Sputum proteome of healthy people (rows 1–509 of 2036)

Sputum was collected from healthy volunteers, who served as a reference for sputum from people with cystic fibrosis. People with healthy airways produce little mucus, so their samples pass through the mouth and contain airway secretions mixed with saliva.

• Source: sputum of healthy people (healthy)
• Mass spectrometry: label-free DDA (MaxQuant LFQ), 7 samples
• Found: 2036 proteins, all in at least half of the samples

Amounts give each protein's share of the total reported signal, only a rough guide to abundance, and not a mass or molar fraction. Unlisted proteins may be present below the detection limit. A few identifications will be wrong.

1. AMY1A/AMY1C/AMY1B [P0DUB6]; 6.4%
2. PIP [P12273]; 4.4%
3. KRT4 [P19013]; 3.5%
4. KRT13 [P13646]; 3.2%
5. AZGP1 [P25311]; 2.9%
6. IGHA1 [P01876]; 2.8%
7. PIGR [P01833]; 2.7%
8. BPIFA2 [Q96DR5]; 2.5%
9. KRT6A [P02538]; 2.4%
10. ZG16B [Q96DA0]; 2.4%
11. CST4 [P01036]; 2.3%
12. ALB [P02768]; 2.3%
13. MUC5B [Q9HC84]; 2.2%
14. CST1 [P01037]; 2%
15. BPIFB1 [Q8TDL5]; 1.7%
16. IGHA2 [P01877]; 1.7%
17. IGKC [P01834]; 1.6%
18. BPIFB2 [Q8N4F0]; 1.5%
19. LYZ [P61626]; 1.3%
20. KRT19 [P08727]; 1.2%
21. CA6 [P23280]; 1.2%
22. ANXA1 [P04083]; 1.1%
23. DMBT1 [Q9UGM3]; 1.1%
24. PRH1 [P02810]; 1.1%
25. H2AC14/H2AC12/H2AJ/… [Q99878]; 1%
26. LCN1 [P31025]; 0.95%
27. MUC7 [Q8TAX7]; 0.94%
28. CST5 [P28325]; 0.93%
29. S100A8 [P05109]; 0.93%
30. LEG1 [Q6P5S2]; 0.8%
31. JCHAIN [P01591]; 0.79%
32. ACTG1 [P63261]; 0.76%
33. LTF [P02788]; 0.74%
34. KRT14 [P02533]; 0.69%
35. PRB1 [P04280]; 0.69%
36. IGLC2/IGLC3 [P0DOY2]; 0.69%
37. S100A9 [P06702]; 0.69%
38. SPRR3 [Q9UBC9]; 0.64%
39. SLPI [P03973]; 0.57%
40. KRT5 [P13647]; 0.57%
41. HSPB1 [P04792]; 0.51%
42. IGHM [P01871]; 0.49%
43. PRB4 [P10163]; 0.42%
44. KRT6B [P04259]; 0.37%
45. CSTB [P04080]; 0.34%
46. KLK1 [P06870]; 0.33%
47. IGHG1 [P01857]; 0.33%
48. PRR4 [Q16378]; 0.29%
49. H4C1 [P62805]; 0.28%
50. TXN [P10599]; 0.28%
51. GAPDH [P04406]; 0.28%
52. IGHG3 [P01860]; 0.28%
53. CRNN [Q9UBG3]; 0.28%
54. BPIFA1 [Q9NP55]; 0.27%
55. CST3 [P01034]; 0.27%
56. HECTD1 [Q9ULT8]; 0.26%
57. ALDH1A1 [P00352]; 0.26%
58. LPO [P22079]; 0.25%
59. H2BC14/H2BC15/H2BC9/… [Q99879]; 0.25%
60. CST2 [P09228]; 0.24%
61. IGKV2-29 [A2NJV5]; 0.23%
62. PLS3 [P13797]; 0.22%
63. KRT76 [Q01546]; 0.22%
64. CALML3 [P27482]; 0.22%
65. ENO1 [P06733]; 0.22%
66. H1-3 [P16402]; 0.21%
67. EEF1A1/EEF1A1P5 [P68104]; 0.21%
68. ANXA2/ANXA2P2 [P07355]; 0.21%
69. VIM [P08670]; 0.21%
70. CAMP [P49913]; 0.2%
71. SMR3B [P02814]; 0.2%
72. FABP5 [Q01469]; 0.2%
73. KRT10 [P13645]; 0.2%
74. CLU [P10909]; 0.2%
75. DEFA1/DEFA3 [P59665]; 0.2%
76. SERPINB1 [P30740]; 0.19%
77. KRT16 [P08779]; 0.19%
78. TGM3 [Q08188]; 0.19%
79. SCGB1A1 [P11684]; 0.19%
80. PGAM1/PGAM2 [P18669]; 0.19%
81. YWHAZ [P63104]; 0.18%
82. YWHAE [P62258]; 0.18%
83. LGALS3BP [Q08380]; 0.17%
84. ACTN4 [O43707]; 0.17%
85. LCN2 [P80188]; 0.17%
86. JUP [P14923]; 0.17%
87. SERPINA1 [P01009]; 0.17%
88. FCGBP [Q9Y6R7]; 0.16%
89. S100A11 [P31949]; 0.16%
90. H3C15 [Q71DI3]; 0.16%
91. GSTP1 [P09211]; 0.16%
92. TF [P02787]; 0.16%
93. PGD [P52209]; 0.16%
94. CAP1 [Q01518]; 0.15%
95. TUBB4B [P68371]; 0.15%
96. KRT78 [Q8N1N4]; 0.15%
97. TCN1 [P20061]; 0.14%
98. A2ML1 [A8K2U0]; 0.14%
99. CTSG [P08311]; 0.14%
100. EVPL [Q92817]; 0.13%
101. DSP [P15924]; 0.13%
102. PRDX6 [P30041]; 0.12%
103. ACTA1 [P68133]; 0.12%
104. C3 [P01024]; 0.12%
105. B2M [P61769]; 0.12%
106. P4HB [P07237]; 0.12%
107. PPIA [P62937]; 0.11%
108. SFN [P31947]; 0.11%
109. PFN1 [P07737]; 0.11%
110. NUCB2 [P80303]; 0.11%
111. H1-5 [P16401]; 0.11%
112. IGHG2 [P01859]; 0.11%
113. AHNAK [Q09666]; 0.11%
114. MSN [P26038]; 0.11%
115. PKM [P14618]; 0.1%
116. CRISP3 [P54108]; 0.1%
117. LDHA [P00338]; 0.1%
118. KRT3 [P12035]; 0.097%
119. MPO [P05164]; 0.095%
120. PRB3 [Q04118]; 0.095%
121. UBE2V2 [Q15819]; 0.094%
122. TPI1 [P60174]; 0.094%
123. CSTA [P01040]; 0.093%
124. PSAP [P07602]; 0.092%
125. SPRR1A [P35321]; 0.09%
126. HSPA8 [P11142]; 0.088%
127. PRDX1 [Q06830]; 0.088%
128. CP [P00450]; 0.088%
129. GSN [P06396]; 0.087%
130. IGKV3D-11/IGKV3-11 [A0A0A0MRZ8]; 0.087%
131. APOA1 [P02647]; 0.086%
132. IGLL5/IGLC1 [B9A064]; 0.086%
133. PRDX5 [P30044]; 0.085%
134. EIF3A [Q14152]; 0.081%
135. S100P [P25815]; 0.08%
136. PGK1 [P00558]; 0.079%
137. IGHV6-1 [A0A0B4J1U7]; 0.079%
138. LCP1 [P13796]; 0.077%
139. RYR2 [Q92736]; 0.077%, found in 5 of 7
140. HP [P00738]; 0.076%
141. VPS4B [O75351]; 0.076%
142. SPRR2D/SPRR2B [P22532]; 0.075%
143. UBA52/RPS27A/UBB/… [P62987]; 0.075%
144. IGHV3-72 [A0A0B4J1Y9]; 0.075%
145. SPRR1B [P22528]; 0.074%
146. MUC5AC [P98088]; 0.073%
147. GPI [P06744]; 0.068%
148. AZU1 [P20160]; 0.068%
149. ALOX5AP [P20292]; 0.067%
150. IVL [P07476]; 0.067%
151. LGALS7 [P47929]; 0.066%
152. TIMP1 [P01033]; 0.066%
153. PRDX2 [P32119]; 0.066%
154. TUBA1B [P68363]; 0.066%
155. HSPA1A/HSPA1B [P0DMV8]; 0.066%
156. MYH9 [P35579]; 0.066%
157. CTSD [P07339]; 0.064%
158. PPL [O60437]; 0.064%
159. GBP6 [Q6ZN66]; 0.063%
160. SERPINB5 [P36952]; 0.062%
161. CANX [P27824]; 0.061%
162. S100A6 [P06703]; 0.061%
163. PKP1 [Q13835]; 0.061%
164. RAC2 [P15153]; 0.058%
165. ALDOA [P04075]; 0.058%
166. PPIB [P23284]; 0.057%
167. PRB2 [P02812]; 0.057%
168. TGM1 [P22735]; 0.057%
169. CEACAM5 [P06731]; 0.056%
170. CFL1 [P23528]; 0.056%
171. TKT [P29401]; 0.055%
172. CLIC1 [O00299]; 0.055%
173. BPI [P17213]; 0.055%
174. HSP90AB1 [P08238]; 0.055%
175. MYL6 [P60660]; 0.054%
176. PRTN3 [P24158]; 0.054%
177. CALM3/CALM2/CALM1 [P0DP25]; 0.054%
178. A2M [P01023]; 0.053%
179. HPX [P02790]; 0.053%
180. SERPINB3 [P29508]; 0.052%
181. HSP90AA1 [P07900]; 0.052%
182. SERPINA3 [P01011]; 0.05%
183. SFTPB [P07988]; 0.05%
184. UBA1 [P22314]; 0.05%
185. PLTP [P55058]; 0.05%
186. ELANE [P08246]; 0.049%
187. KRT9 [P35527]; 0.049%
188. YWHAB [P31946]; 0.048%
189. IGKV3-15/IGKV3D-7/IGKV3-7 [P01624]; 0.048%
190. FAM3D [Q96BQ1]; 0.048%
191. ALDH2 [P05091]; 0.048%
192. EEF2 [P13639]; 0.047%
193. GDI2 [P50395]; 0.047%
194. KRT2 [P35908]; 0.047%
195. RAB1B [Q9H0U4]; 0.047%
196. CSE1L [P55060]; 0.047%
197. MSMB [P08118]; 0.047%
198. S100A7 [P31151]; 0.046%
199. HBB [P68871]; 0.045%
200. GC [P02774]; 0.043%
201. CD14 [P08571]; 0.043%
202. LTA4H [P09960]; 0.043%
203. GOLM1 [Q8NBJ4]; 0.043%
204. FGB [P02675]; 0.042%
205. RPLP0/RPLP0P6 [P05388]; 0.042%
206. SLC7A11 [Q9UPY5]; 0.042%
207. ORM1 [P02763]; 0.042%
208. MMP9 [P14780]; 0.041%
209. KRT17 [Q04695]; 0.041%
210. IGHG4 [P01861]; 0.04%
211. IGKV2-24/IGKV2D-24 [A0A0C4DH68]; 0.039%
212. RNASE3 [P12724]; 0.038%
213. SPARCL1 [Q14515]; 0.038%
214. MNDA [P41218]; 0.038%
215. QSOX1 [O00391]; 0.038%
216. SERPINC1 [P01008]; 0.037%
217. LRG1 [P02750]; 0.037%
218. IL1RN [P18510]; 0.037%
219. IQGAP1 [P46940]; 0.036%
220. ARHGDIB [P52566]; 0.036%
221. ECM1 [Q16610]; 0.036%
222. DSG3 [P32926]; 0.036%
223. ALDH3A1 [P30838]; 0.035%
224. IGHV3-7 [P01780]; 0.035%
225. G6PD [P11413]; 0.035%
226. ERO1A [Q96HE7]; 0.035%
227. ATP5F1A [P25705]; 0.035%
228. SCEL [O95171]; 0.035%
229. LDHB [P07195]; 0.034%
230. LMNA [P02545]; 0.034%
231. S100A10 [P60903]; 0.034%
232. CPE [P16870]; 0.034%
233. TALDO1 [P37837]; 0.034%
234. CEACAM1 [P13688]; 0.034%
235. IGKV3-20 [P01619]; 0.034%
236. ACTR2 [P61160]; 0.034%
237. IGHV2-70D/IGHV2-70 [A0A0C4DH43]; 0.034%, found in 6 of 7
238. IGHV3-74/IGHV3-66/IGHV3-53 [A0A0B4J1X5]; 0.033%
239. PTPN6 [P29350]; 0.033%
240. SLC25A3 [Q00325]; 0.033%
241. TRIM29 [Q14134]; 0.032%
242. GSTA2/GSTA1/GSTA3 [P09210]; 0.032%
243. ATP5F1B [P06576]; 0.032%
244. KLK11 [Q9UBX7]; 0.031%, found in 6 of 7
245. CAPN1 [P07384]; 0.031%
246. PDIA3 [P30101]; 0.031%
247. ARG1 [P05089]; 0.031%
248. PRSS8 [Q16651]; 0.031%
249. FGG [P02679]; 0.03%
250. CROCC [Q5TZA2]; 0.03%
251. PCBP1 [Q15365]; 0.03%
252. S100A14 [Q9HCY8]; 0.03%
253. SLC25A5 [P05141]; 0.029%
254. SERPING1 [P05155]; 0.029%
255. ANXA11 [P50995]; 0.029%
256. TAGLN2 [P37802]; 0.028%
257. EZR [P15311]; 0.028%
258. IGLV7-46/IGLV7-43 [A0A075B6I9]; 0.028%
259. MSLN [Q13421]; 0.028%
260. IGKV4-1 [P06312]; 0.027%
261. CORO1A [P31146]; 0.027%
262. FN1 [P02751]; 0.027%
263. CAPNS1 [P04632]; 0.027%
264. AKR1A1 [P14550]; 0.026%
265. MACROH2A1 [O75367]; 0.026%
266. DSC2 [Q02487]; 0.026%
267. RPS16 [P62249]; 0.026%
268. RPS20 [P60866]; 0.026%
269. FASN [P49327]; 0.026%
270. TTR [P02766]; 0.025%
271. NUCB1 [Q02818]; 0.025%
272. CNDP2 [Q96KP4]; 0.025%
273. RPLP1 [P05386]; 0.025%, found in 5 of 7
274. ADA [P00813]; 0.025%, found in 6 of 7
275. RHCG [Q9UBD6]; 0.025%
276. BZW1 [Q7L1Q6]; 0.025%, found in 6 of 7
277. TPM3 [P06753]; 0.025%
278. MDH2 [P40926]; 0.025%
279. SLC4A2 [P04920]; 0.025%
280. HBA1 [P69905]; 0.025%
281. ITGAM [P11215]; 0.024%
282. CLTC [Q00610]; 0.024%
283. EEF1G [P26641]; 0.024%
284. CFB [P00751]; 0.024%
285. MDH1 [P40925]; 0.024%
286. IGLV1-47 [P01700]; 0.024%
287. CD63 [P08962]; 0.024%
288. NAMPT [P43490]; 0.024%
289. PSMA4 [P25789]; 0.024%
290. ANXA3 [P12429]; 0.023%
291. HSPA5 [P11021]; 0.023%
292. RAB6A/RAB6B [P20340]; 0.023%
293. FOLR1 [P15328]; 0.023%
294. FLNA [P21333]; 0.023%
295. CTSB [P07858]; 0.023%
296. S100A16 [Q96FQ6]; 0.023%, found in 6 of 7
297. C4A [P0C0L4]; 0.023%
298. RAC1/RAC3 [P63000]; 0.022%
299. NIBAN2 [Q96TA1]; 0.022%
300. IGLV3-25 [P01717]; 0.022%
301. TMPRSS11B [Q86T26]; 0.022%
302. VDAC2 [P45880]; 0.022%
303. VCP [P55072]; 0.022%
304. TUBA4A [P68366]; 0.022%
305. PDCD6IP [Q8WUM4]; 0.022%
306. CRYAB [P02511]; 0.022%
307. ADH7 [P40394]; 0.022%
308. ARHGDIA [P52565]; 0.022%
309. ARPC4 [P59998]; 0.021%
310. HSPA6/HSPA7 [P17066]; 0.021%
311. RAN [P62826]; 0.021%
312. CDC42 [P60953]; 0.021%
313. APOH [P02749]; 0.021%
314. CDC5L [Q99459]; 0.021%, found in 6 of 7
315. NPEPPS [P55786]; 0.02%
316. RPL4 [P36578]; 0.02%
317. CLC [Q05315]; 0.02%
318. ANXA5 [P08758]; 0.02%
319. CCT2 [P78371]; 0.02%
320. KRT8 [P05787]; 0.02%
321. FAM114A1 [Q8IWE2]; 0.02%, found in 5 of 7
322. MYH14 [Q7Z406]; 0.02%
323. VAT1 [Q99536]; 0.02%
324. RPS7 [P62081]; 0.02%
325. ARF6 [P62330]; 0.02%, found in 6 of 7
326. CES1 [P23141]; 0.02%
327. RNASET2 [O00584]; 0.02%
328. FBP1 [P09467]; 0.02%
329. SAMHD1 [Q9Y3Z3]; 0.02%
330. CTSC [P53634]; 0.02%
331. WFDC2 [Q14508]; 0.02%
332. WDR1 [O75083]; 0.019%
333. S100A4 [P26447]; 0.019%
334. ACTR3 [P61158]; 0.019%
335. PKP3 [Q9Y446]; 0.019%
336. ARPC3 [O15145]; 0.019%
337. HNRNPM [P52272]; 0.019%
338. VTA1 [Q9NP79]; 0.019%
339. ERAP1 [Q9NZ08]; 0.019%
340. RPS2 [P15880]; 0.019%, found in 6 of 7
341. RPS25 [P62851]; 0.019%
342. CLIC3 [O95833]; 0.019%
343. ALDH9A1 [P49189]; 0.018%
344. ASAH1 [Q13510]; 0.018%
345. CAT [P04040]; 0.018%
346. CRABP2 [P29373]; 0.018%
347. PYGL [P06737]; 0.018%
348. AHSG [P02765]; 0.018%
349. TPPP3 [Q9BW30]; 0.018%
350. ARF1/ARF3 [P84077]; 0.018%
351. S100A12 [P80511]; 0.018%
352. RPL27A [P46776]; 0.018%, found in 5 of 7
353. ALDH3B1 [P43353]; 0.018%
354. PADI4 [Q9UM07]; 0.017%
355. A1BG [P04217]; 0.017%
356. CAPZB [P47756]; 0.017%
357. EEF1B2 [P24534]; 0.017%
358. HNRNPK [P61978]; 0.017%
359. PAM [P19021]; 0.017%
360. RPSA/RPSA2 [P08865]; 0.017%
361. SERPINB13 [Q9UIV8]; 0.017%
362. PPP2R1A [P30153]; 0.017%
363. ARPC2 [O15144]; 0.016%
364. SAMD9 [Q5K651]; 0.016%
365. IGLV1-51 [P01701]; 0.016%
366. RPL11 [P62913]; 0.016%
367. CIB1 [Q99828]; 0.016%
368. PLEC [Q15149]; 0.016%
369. CAPS [Q13938]; 0.016%
370. CPNE3 [O75131]; 0.016%
371. AGT [P01019]; 0.016%
372. BAIAP2 [Q9UQB8]; 0.016%
373. NPC2 [P61916]; 0.016%
374. HSP90B1 [P14625]; 0.016%
375. GSTO1 [P78417]; 0.016%
376. RAB10 [P61026]; 0.015%
377. ANK3 [Q12955]; 0.015%, found in 4 of 7
378. PEBP1 [P30086]; 0.015%
379. PCBP2 [Q15366]; 0.015%
380. RAP1B/RAP1BL [P61224]; 0.015%
381. MYL12A/MYL12B/MYL9 [P19105]; 0.015%
382. FGA [P02671]; 0.015%
383. RPL10A [P62906]; 0.015%, found in 6 of 7
384. HSPD1 [P10809]; 0.015%
385. PPP1CA [P62136]; 0.015%
386. THBS1 [P07996]; 0.015%
387. AGR3 [Q8TD06]; 0.015%
388. RNH1 [P13489]; 0.015%
389. RNASE4 [P34096]; 0.015%
390. CD9 [P21926]; 0.015%
391. ENDOU [P21128]; 0.015%
392. TFF3 [Q07654]; 0.015%, found in 5 of 7
393. PDIA6 [Q15084]; 0.014%
394. PROM1 [O43490]; 0.014%
395. EEF1D [P29692]; 0.014%
396. UBE2N/UBE2NL [P61088]; 0.014%
397. LACRT [Q9GZZ8]; 0.014%
398. GNAI2 [P04899]; 0.014%
399. STOM [P27105]; 0.014%
400. RPS12 [P25398]; 0.014%
401. STXBP2 [Q15833]; 0.014%
402. RPS3 [P23396]; 0.014%
403. GOLGA4 [Q13439]; 0.014%
404. MGP [P08493]; 0.014%, found in 6 of 7
405. ITGB2 [P05107]; 0.014%
406. MVP [Q14764]; 0.014%
407. ATP6AP1 [Q15904]; 0.014%
408. DSTN [P60981]; 0.014%
409. IDH2 [P48735]; 0.014%
410. ZNF185 [O15231]; 0.014%
411. CTSH [P09668]; 0.014%
412. NME2/NME2P1 [P22392]; 0.014%
413. IGHV4-34/IGHV4-38-2/IGHV4-30-4/… [P06331]; 0.013%, found in 6 of 7
414. MT-CO2 [P00403]; 0.013%
415. YWHAQ [P27348]; 0.013%
416. CEACAM6 [P40199]; 0.013%
417. HSD17B10 [Q99714]; 0.013%
418. CKMT1A [P12532]; 0.013%
419. RPS19 [P39019]; 0.013%
420. HSPA4 [P34932]; 0.013%
421. ERP29 [P30040]; 0.013%
422. EIF4A1 [P60842]; 0.013%
423. RAB7A [P51149]; 0.013%
424. CAPZA1 [P52907]; 0.013%
425. IGHV3-49 [A0A0A0MS15]; 0.013%
426. CAPG [P40121]; 0.013%
427. VTN [P04004]; 0.013%
428. REEP5 [Q00765]; 0.013%, found in 4 of 7
429. PSME1 [Q06323]; 0.013%
430. ACTN1 [P12814]; 0.013%
431. EFHD2 [Q96C19]; 0.013%
432. DSG1 [Q02413]; 0.013%
433. TUBB [P07437]; 0.013%
434. GRN [P28799]; 0.013%
435. SERPINB6 [P35237]; 0.013%
436. ARL8A [Q96BM9]; 0.012%
437. CES2 [O00748]; 0.012%
438. PRR27 [Q6MZM9]; 0.012%
439. KRT15 [P19012]; 0.012%
440. CCT6A [P40227]; 0.012%
441. VCL [P18206]; 0.012%
442. SYNE1 [Q8NF91]; 0.012%, found in 6 of 7
443. COTL1 [Q14019]; 0.012%
444. RPL12 [P30050]; 0.012%
445. PLOD1 [Q02809]; 0.012%, found in 6 of 7
446. NAGK [Q9UJ70]; 0.012%
447. RPL7 [P18124]; 0.012%, found in 6 of 7
448. IGKV1-5 [P01602]; 0.012%
449. PI3 [P19957]; 0.012%
450. TUBA1A/TUBA3D/TUBA3C/… [Q71U36]; 0.012%, found in 6 of 7
451. KRT80 [Q6KB66]; 0.012%
452. HSPE1 [P61604]; 0.012%
453. RPLP2 [P05387]; 0.012%, found in 6 of 7
454. TYMP [P19971]; 0.012%
455. OLA1 [Q9NTK5]; 0.012%
456. GARS1 [P41250]; 0.012%
457. AGR2 [O95994]; 0.012%, found in 6 of 7
458. NHERF1 [O14745]; 0.012%
459. GLTP [Q9NZD2]; 0.012%
460. RPS3A [P61247]; 0.012%
461. GNG12 [Q9UBI6]; 0.012%
462. RPL24 [P83731]; 0.011%, found in 5 of 7
463. KRT18 [P05783]; 0.011%
464. ANXA6 [P08133]; 0.011%
465. CAST [P20810]; 0.011%
466. LAMP2 [P13473]; 0.011%, found in 6 of 7
467. RPS18 [P62269]; 0.011%
468. RHOA/RHOC [P61586]; 0.011%
469. COX5B [P10606]; 0.011%, found in 6 of 7
470. RPL21 [P46778]; 0.011%, found in 6 of 7
471. KLK13 [Q9UKR3]; 0.011%
472. SQOR [Q9Y6N5]; 0.011%
473. ATP6V1G1 [O75348]; 0.011%
474. LMNB1 [P20700]; 0.011%
475. RPL7A [P62424]; 0.011%, found in 6 of 7
476. RPS9 [P46781]; 0.011%
477. SCGB2A1 [O75556]; 0.011%, found in 6 of 7
478. VAPB [O95292]; 0.011%, found in 6 of 7
479. CDH1 [P12830]; 0.011%
480. PHB1 [P35232]; 0.011%
481. NCCRP1 [Q6ZVX7]; 0.011%
482. FUT6/FUT3/FUT5 [P51993]; 0.011%
483. TMOD3 [Q9NYL9]; 0.011%
484. APOD [P05090]; 0.011%
485. LMNB2 [Q03252]; 0.011%
486. GCA [P28676]; 0.011%
487. LGALS3 [P17931]; 0.011%
488. DYNC1H1 [Q14204]; 0.011%
489. TUFM [P49411]; 0.011%
490. FAM3B [P58499]; 0.011%, found in 6 of 7
491. CLCA4 [Q14CN2]; 0.01%
492. RPL18 [Q07020]; 0.01%, found in 6 of 7
493. CBR1 [P16152]; 0.01%
494. FERMT2 [Q96AC1]; 0.01%, found in 4 of 7
495. IGHV3-64D [A0A0J9YX35]; 0.01%, found in 6 of 7
496. SFTPA2/SFTPA1 [Q8IWL1]; 0.01%
497. HMGB1/HMGB1P1 [P09429]; 0.01%
498. RACK1 [P63244]; 0.01%
499. CRIP1 [P50238]; 0.01%, found in 5 of 7
500. PGM2 [Q96G03]; 0.01%
501. ATP5PO [P48047]; 0.01%
502. ETFA [P13804]; 0.01%, found in 6 of 7
503. ABCA13 [Q86UQ4]; 0.0099%
504. CTNNA1 [P35221]; 0.0099%
505. TOM1 [O60784]; 0.0099%
506. CPNE2 [Q96FN4]; 0.0099%, found in 6 of 7
507. ACADVL [P49748]; 0.0099%
508. CD59 [P13987]; 0.0099%
509. RPL23A [P62750]; 0.0099%

Salivary proteins lead the list: alpha-amylase, prolactin-inducible protein, BPIFA2, the cystatins S, SN and D, and salivary proline-rich proteins. Oral squamous epithelial keratins (KRT4, KRT13, KRT6A) are also prominent, which points to a large contribution from saliva and cheek cells. Neutrophil proteins such as S100A8 and S100A9 rank well below their typical position in cystic fibrosis sputum.